# Mesocricetus auratus Eci1 (Enoyl-CoA delta isomerase 1 mitochondrial) [A0A1U8CFA4]

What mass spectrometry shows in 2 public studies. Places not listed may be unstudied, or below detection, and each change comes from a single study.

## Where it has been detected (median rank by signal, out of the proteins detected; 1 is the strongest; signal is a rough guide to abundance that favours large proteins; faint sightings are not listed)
inferior colliculus	#840 of 5000 (1 study)
BHK-21 cells	#1500 of 7000 (1 study)

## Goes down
hamster BHK-21 fibroblast cells | 4 °C cold exposure vs 37 °C | 1.5× (n=4)